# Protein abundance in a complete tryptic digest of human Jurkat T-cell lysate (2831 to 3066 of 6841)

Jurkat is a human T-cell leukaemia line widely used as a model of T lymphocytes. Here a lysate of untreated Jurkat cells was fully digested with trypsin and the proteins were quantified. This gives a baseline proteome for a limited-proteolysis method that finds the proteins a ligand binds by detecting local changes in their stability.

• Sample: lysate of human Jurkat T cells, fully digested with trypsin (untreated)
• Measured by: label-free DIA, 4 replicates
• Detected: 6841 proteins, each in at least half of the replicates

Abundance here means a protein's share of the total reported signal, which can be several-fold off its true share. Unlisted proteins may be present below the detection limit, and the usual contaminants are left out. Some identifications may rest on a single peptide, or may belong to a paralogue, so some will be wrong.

• NRBF2 – Nuclear receptor-binding factor 2 [28 ppm]
• ARHGEF18 – Rho guanine nucleotide exchange factor 18 [28 ppm]
• ECPAS – Proteasome adapter and scaffold protein ECM29 [28 ppm]
• RBM5 – RNA-binding protein 5 [28 ppm]
• ALDH6A1 – Methylmalonate-semialdehyde/malonate-semialdehyde dehydrogenase [acylating], mitochondrial [28 ppm]
• WDR43 – WD repeat-containing protein 43 [28 ppm]
• ANKHD1 – Ankyrin repeat and KH domain-containing protein 1 [28 ppm]
• HAUS1 – HAUS augmin-like complex subunit 1 [28 ppm]
• SON – Protein SON [28 ppm]
• SAMD9 – Sterile alpha motif domain-containing protein 9 [28 ppm]
• RUFY1 – RUN and FYVE domain-containing protein 1 [28 ppm]
• WDR18 – WD repeat-containing protein 18 [28 ppm]
• WASHC4 – WASH complex subunit 4 [28 ppm]
• RAD51C – DNA repair protein RAD51 homolog 3 [28 ppm]
• FASN – Fatty acid synthase [28 ppm]
• ACBD6 – Acyl-CoA-binding domain-containing protein 6 [28 ppm]
• RABGEF1 – Rab5 GDP/GTP exchange factor [28 ppm]
• HERC4 – Probable E3 ubiquitin-protein ligase HERC4 [28 ppm]
• ASCC2 – Activating signal cointegrator 1 complex subunit 2 [28 ppm]
• SKIC2 – Superkiller complex protein 2 [28 ppm]
• MRPL58 – Large ribosomal subunit protein mL62 [28 ppm]
• DHX40 – Probable ATP-dependent RNA helicase DHX40 [28 ppm]
• GNG10 – Guanine nucleotide-binding protein G(I)/G(S)/G(O) subunit gamma-10 [28 ppm]
• NUP153 – Nuclear pore complex protein Nup153 [28 ppm]
• BCKDHB – 2-oxoisovalerate dehydrogenase subunit beta, mitochondrial [28 ppm]
• IGSF8 – Immunoglobulin superfamily member 8 [28 ppm]
• IRF3 – Interferon regulatory factor 3 [28 ppm]
• KIN – DNA/RNA-binding protein KIN17 [28 ppm]
• UBE2H – Ubiquitin-conjugating enzyme E2 H [28 ppm]
• PRUNE1 – Exopolyphosphatase PRUNE1 [28 ppm]
• CASP1 – Caspase-1 [28 ppm]
• AGK – Acylglycerol kinase, mitochondrial [28 ppm]
• GFM1 – Elongation factor G, mitochondrial [28 ppm]
• EP300 – Histone acetyltransferase p300 [28 ppm]
• PAXBP1 – PAX3- and PAX7-binding protein 1 [28 ppm]
• CASK – Peripheral plasma membrane protein CASK [28 ppm]
• SCRIB – Protein scribble homolog [28 ppm]
• COMMD10 – COMM domain-containing protein 10 [28 ppm]
• IMPA2 – Inositol monophosphatase 2 [28 ppm]
• PDLIM5 – PDZ and LIM domain protein 5 [28 ppm]
• CDK5RAP3 – CDK5 regulatory subunit-associated protein 3 [28 ppm]
• ARFGAP3 – ADP-ribosylation factor GTPase-activating protein 3 [28 ppm]
• MAVS – Mitochondrial antiviral-signaling protein [28 ppm]
• TXNL4A – Thioredoxin-like protein 4A [28 ppm]
• VPS18 – Vacuolar protein sorting-associated protein 18 homolog [28 ppm]
• BAG3 – BAG family molecular chaperone regulator 3 [28 ppm]
• DPP9 – Dipeptidyl peptidase 9 [28 ppm]
• MDC1 – Mediator of DNA damage checkpoint protein 1 [28 ppm]
• TOLLIP – Toll-interacting protein [28 ppm]
• RPAP3 – RNA polymerase II-associated protein 3 [28 ppm]
• ABI2 – Abl interactor 2 [28 ppm]
• SMG1 – Serine/threonine-protein kinase SMG1 [28 ppm]
• STK10 – Serine/threonine-protein kinase 10 [28 ppm]
• RBM4 – RNA-binding protein 4 [28 ppm]
• PTCD3 – Small ribosomal subunit protein mS39 [28 ppm]
• PRKAB1 – 5'-AMP-activated protein kinase subunit beta-1 [28 ppm]
• BLOC1S2 – Biogenesis of lysosome-related organelles complex 1 subunit 2 [28 ppm]
• RER1 – Protein RER1 [28 ppm]
• AMPD3 – AMP deaminase 3 [27 ppm]
• GNAI3 – Guanine nucleotide-binding protein G(i) subunit alpha-3 [27 ppm]
• RNF113A – E3 ubiquitin-protein ligase RNF113A [27 ppm]
• PTP4A2 – Protein tyrosine phosphatase type IVA 2 [27 ppm]
• DDX59 – Probable ATP-dependent RNA helicase DDX59 [27 ppm]
• DHRS4 – Dehydrogenase/reductase SDR family member 4 [27 ppm]
• CNPY4 – Protein canopy homolog 4 [27 ppm]
• AAGAB – Alpha- and gamma-adaptin-binding protein p34 [27 ppm]
• AP1G2 – AP-1 complex subunit gamma-like 2 [27 ppm]
• UCKL1 – Uridine-cytidine kinase-like 1 [27 ppm]
• CFAP46 – Cilia- and flagella-associated protein 46 [27 ppm]
• PIEZO2 – Piezo-type mechanosensitive ion channel component 2 [27 ppm]
• Q6ZSR9 – Uncharacterized protein FLJ45252 [27 ppm]
• DFFB – DNA fragmentation factor subunit beta [27 ppm]
• CHAMP1 – Chromosome alignment-maintaining phosphoprotein 1 [27 ppm]
• METTL1 – tRNA (guanine-N(7)-)-methyltransferase [27 ppm]
• NAXD – ATP-dependent (S)-NAD(P)H-hydrate dehydratase [27 ppm]
• C16orf87 – UPF0547 protein C16orf87 [27 ppm]
• YJU2 – Splicing factor YJU2 [27 ppm]
• PTK7 – Inactive tyrosine-protein kinase 7 [27 ppm]
• GNL2 – Nucleolar GTP-binding protein 2 [27 ppm]
• CPT2 – Carnitine O-palmitoyltransferase 2, mitochondrial [27 ppm]
• ASRGL1 – Isoaspartyl peptidase/L-asparaginase [27 ppm]
• ATP5PF – ATP synthase peripheral stalk subunit F6, mitochondrial [27 ppm]
• RAB4A – Ras-related protein Rab-4A [27 ppm]
• UAP1L1 – UDP-N-acetylhexosamine pyrophosphorylase-like protein 1 [27 ppm]
• SHPK – Sedoheptulokinase [27 ppm]
• COLGALT1 – Procollagen galactosyltransferase 1 [27 ppm]
• PREPL – Prolyl endopeptidase-like [27 ppm]
• GMEB2 – Glucocorticoid modulatory element-binding protein 2 [27 ppm]
• RTF2 – Replication termination factor 2 [27 ppm]
• HTRA2 – Serine protease HTRA2, mitochondrial [27 ppm]
• L2HGDH – L-2-hydroxyglutarate dehydrogenase, mitochondrial [27 ppm]
• TXLNG – Gamma-taxilin [27 ppm]
• TOMM70 – Mitochondrial import receptor subunit TOM70 [27 ppm]
• BCL10 – B-cell lymphoma/leukemia 10 [27 ppm]
• LANCL2 – LanC-like protein 2 [27 ppm]
• ARL8B – ADP-ribosylation factor-like protein 8B [27 ppm]
• MAP1A – Microtubule-associated protein 1A [27 ppm]
• ARF6 – ADP-ribosylation factor 6 [27 ppm]
• SLC25A4 – ADP/ATP translocase 1 [27 ppm]
• DARS2 – Aspartate--tRNA ligase, mitochondrial [27 ppm]
• TTC5 – Tetratricopeptide repeat protein 5 [27 ppm]
• HECTD3 – E3 ubiquitin-protein ligase HECTD3 [27 ppm]
• CHD8 – Chromodomain-helicase-DNA-binding protein 8 [27 ppm]
• POLR3C – DNA-directed RNA polymerase III subunit RPC3 [27 ppm]
• MAK16 – Protein MAK16 homolog [27 ppm]
• SETD3 – Actin-histidine N-methyltransferase [27 ppm]
• USP48 – Ubiquitin carboxyl-terminal hydrolase 48 [27 ppm]
• TOX – Thymocyte selection-associated high mobility group box protein TOX [27 ppm]
• SCOC – Short coiled-coil protein [27 ppm]
• NDUFV1 – NADH dehydrogenase [ubiquinone] flavoprotein 1, mitochondrial [27 ppm]
• ANKRD13A – Ankyrin repeat domain-containing protein 13A [27 ppm]
• NEMF – Ribosome quality control complex subunit NEMF [27 ppm]
• ACADSB – Short/branched chain specific acyl-CoA dehydrogenase, mitochondrial [27 ppm]
• GLTP – Glycolipid transfer protein [27 ppm]
• RAB8B – Ras-related protein Rab-8B [27 ppm]
• COMMD9 – COMM domain-containing protein 9 [27 ppm]
• FAM169A – Soluble lamin-associated protein of 75 kDa [27 ppm]
• COMMD1 – COMM domain-containing protein 1 [27 ppm]
• PDLIM2 – PDZ and LIM domain protein 2 [27 ppm]
• PSMB10 – Proteasome subunit beta type-10 [27 ppm]
• NCAPH2 – Condensin-2 complex subunit H2 [27 ppm]
• PDE3A – cGMP-inhibited 3',5'-cyclic phosphodiesterase 3A [27 ppm]
• CNOT10 – CCR4-NOT transcription complex subunit 10 [27 ppm]
• COG7 – Conserved oligomeric Golgi complex subunit 7 [27 ppm]
• NUP205 – Nuclear pore complex protein Nup205 [27 ppm]
• RPS6KA1 – Ribosomal protein S6 kinase alpha-1 [27 ppm]
• SRSF4 – Serine/arginine-rich splicing factor 4 [27 ppm]
• H1-3 – Histone H1.3 [27 ppm]
• TAOK3 – Serine/threonine-protein kinase TAO3 [27 ppm]
• FBN1 – Fibrillin-1 [27 ppm]
• TMED9 – Transmembrane emp24 domain-containing protein 9 [27 ppm]
• POLR3A – DNA-directed RNA polymerase III subunit RPC1 [26 ppm]
• MYCBP2 – E3 ubiquitin-protein ligase MYCBP2 [26 ppm]
• MPHOSPH6 – M-phase phosphoprotein 6 [26 ppm]
• SBNO1 – Protein strawberry notch homolog 1 [26 ppm]
• AARS2 – Alanine--tRNA ligase, mitochondrial [26 ppm]
• MRPL19 – Large ribosomal subunit protein bL19m [26 ppm]
• PLEKHF1 – Pleckstrin homology domain-containing family F member 1 [26 ppm]
• C2orf49 – Ashwin [26 ppm]
• COPS7A – COP9 signalosome complex subunit 7a [26 ppm]
• SPCS2 – Signal peptidase complex subunit 2 [26 ppm]
• UPF3B – Regulator of nonsense transcripts 3B [26 ppm]
• RABGGTB – Geranylgeranyl transferase type-2 subunit beta [26 ppm]
• DVL2 – Segment polarity protein dishevelled homolog DVL-2 [26 ppm]
• SSR3 – Translocon-associated protein subunit gamma [26 ppm]
• ACAD8 – Isobutyryl-CoA dehydrogenase, mitochondrial [26 ppm]
• LRSAM1 – E3 ubiquitin-protein ligase LRSAM1 [26 ppm]
• DCAF8 – DDB1- and CUL4-associated factor 8 [26 ppm]
• NUP58 – Nucleoporin p58/p45 [26 ppm]
• WDR44 – WD repeat-containing protein 44 [26 ppm]
• GSE1 – Genetic suppressor element 1 [26 ppm]
• THOC7 – THO complex subunit 7 [26 ppm]
• PMPCA – Mitochondrial-processing peptidase subunit alpha [26 ppm]
• VPS45 – Vacuolar protein sorting-associated protein 45 [26 ppm]
• WASH3P/WASH2P – Putative WAS protein family homolog 3 [26 ppm]
• RASSF2 – Ras association domain-containing protein 2 [26 ppm]
• C2CD5 – C2 domain-containing protein 5 [26 ppm]
• TSEN54 – tRNA-splicing endonuclease subunit Sen54 [26 ppm]
• RSBN1L – Lysine-specific demethylase RSBN1L [26 ppm]
• PLCL2 – Inactive phospholipase C-like protein 2 [26 ppm]
• TRAPPC2L – Trafficking protein particle complex subunit 2-like protein [26 ppm]
• HDGFL3 – Hepatoma-derived growth factor-related protein 3 [26 ppm]
• UBASH3B – Ubiquitin-associated and SH3 domain-containing protein B [26 ppm]
• BACC1 – BPTF-associated chromatin complex component 1 [26 ppm]
• TIMM13 – Mitochondrial import inner membrane translocase subunit Tim13 [26 ppm]
• UBE2S – Ubiquitin-conjugating enzyme E2 S [26 ppm]
• ZNF622 – Cytoplasmic 60S subunit biogenesis factor ZNF622 [26 ppm]
• ATG5 – Autophagy protein 5 [26 ppm]
• CGN – Cingulin [26 ppm]
• REL – Proto-oncogene c-Rel [26 ppm]
• PPP3CB – Serine/threonine-protein phosphatase 2B catalytic subunit beta isoform [26 ppm]
• POLR2D – DNA-directed RNA polymerase II subunit RPB4 [26 ppm]
• PPP3R1 – Calcineurin subunit B type 1 [26 ppm]
• ADAM10 – Disintegrin and metalloproteinase domain-containing protein 10 [26 ppm]
• MOCS2 – Molybdopterin synthase sulfur carrier subunit [26 ppm]
• ITGB2 – Integrin beta-2 [26 ppm]
• PACS1 – Phosphofurin acidic cluster sorting protein 1 [26 ppm]
• FAM133B/FAM133A – Protein FAM133B [26 ppm]
• NSMCE4A – Non-structural maintenance of chromosomes element 4 homolog A [26 ppm]
• CD59 – CD59 glycoprotein [26 ppm]
• LYSMD2 – LysM and putative peptidoglycan-binding domain-containing protein 2 [26 ppm]
• MTA3 – Metastasis-associated protein MTA3 [26 ppm]
• PIP5K1A – Phosphatidylinositol 4-phosphate 5-kinase type-1 alpha [26 ppm]
• VPS50 – Syndetin [26 ppm]
• EED – Polycomb protein EED [26 ppm]
• BCKDHA – 2-oxoisovalerate dehydrogenase subunit alpha, mitochondrial [26 ppm]
• TTC21A – Tetratricopeptide repeat protein 21A [26 ppm]
• NT5C3B – 7-methylguanosine phosphate-specific 5'-nucleotidase [26 ppm]
• GRSF1 – G-rich sequence factor 1 [26 ppm]
• ABI1 – Abl interactor 1 [26 ppm]
• AP3M1 – AP-3 complex subunit mu-1 [26 ppm]
• NQO2 – Ribosyldihydronicotinamide dehydrogenase [quinone] [26 ppm]
• VCPIP1 – Deubiquitinating protein VCPIP1 [26 ppm]
• SLFN5 – Schlafen family member 5 [26 ppm]
• NNT – NAD(P) transhydrogenase, mitochondrial [26 ppm]
• NBEAL2 – Neurobeachin-like protein 2 [26 ppm]
• SUGP2 – SURP and G-patch domain-containing protein 2 [26 ppm]
• RIDA – 2-iminobutanoate/2-iminopropanoate deaminase [26 ppm]
• GLCCI1 – Glucocorticoid-induced transcript 1 protein [25 ppm]
• TRAF6 – TNF receptor-associated factor 6 [25 ppm]
• COL4A2 – Collagen alpha-2(IV) chain [25 ppm]
• HSDL2 – Hydroxysteroid dehydrogenase-like protein 2 [25 ppm]
• NOC4L – Nucleolar complex protein 4 homolog [25 ppm]
• MT-CO2 – Cytochrome c oxidase subunit 2 [25 ppm]
• GATAD2A – Transcriptional repressor p66-alpha [25 ppm]
• XAB2 – Pre-mRNA-splicing factor SYF1 [25 ppm]
• SLC38A2 – Sodium-coupled neutral amino acid symporter 2 [25 ppm]
• MPDU1 – Mannose-P-dolichol utilization defect 1 protein [25 ppm]
• NUDT8 – Mitochondrial coenzyme A diphosphatase NUDT8 [25 ppm]
• TBC1D17 – TBC1 domain family member 17 [25 ppm]
• NSL1 – Kinetochore-associated protein NSL1 homolog [25 ppm]
• MIF4GD – MIF4G domain-containing protein [25 ppm]
• PHC2 – Polyhomeotic-like protein 2 [25 ppm]
• PRIM1 – DNA primase small subunit [25 ppm]
• COASY – Bifunctional coenzyme A synthase [25 ppm]
• ADAT2 – tRNA-specific adenosine deaminase 2 [25 ppm]
• ASPSCR1 – Tether containing UBX domain for GLUT4 [25 ppm]
• M6PR – Cation-dependent mannose-6-phosphate receptor [25 ppm]
• SNAP29 – Synaptosomal-associated protein 29 [25 ppm]
• DPH2 – 2-(3-amino-3-carboxypropyl)histidine synthase subunit 2 [25 ppm]
• TIMELESS – Protein timeless homolog [25 ppm]
• POLA1 – DNA polymerase alpha catalytic subunit [25 ppm]
• RABGAP1L – Rab GTPase-activating protein 1-like [25 ppm]
• TFAM – Transcription factor A, mitochondrial [25 ppm]
• ORC4 – Origin recognition complex subunit 4 [25 ppm]
• PDIA5 – Protein disulfide-isomerase A5 [25 ppm]
• TM9SF3 – Transmembrane 9 superfamily member 3 [25 ppm]
• MED16 – Mediator of RNA polymerase II transcription subunit 16 [25 ppm]
• ISCA2 – Iron-sulfur cluster assembly 2 homolog, mitochondrial [25 ppm]
• TMED5 – Transmembrane emp24 domain-containing protein 5 [25 ppm]
• RAC3 – Ras-related C3 botulinum toxin substrate 3 [25 ppm]
• ASXL2 – Putative Polycomb group protein ASXL2 [25 ppm]
• RUFY3 – Protein RUFY3 [25 ppm]
• DTL – Denticleless protein homolog [25 ppm]
• DHX38 – Pre-mRNA-splicing factor ATP-dependent RNA helicase PRP16 [25 ppm]
• RRP15 – RRP15-like protein [25 ppm]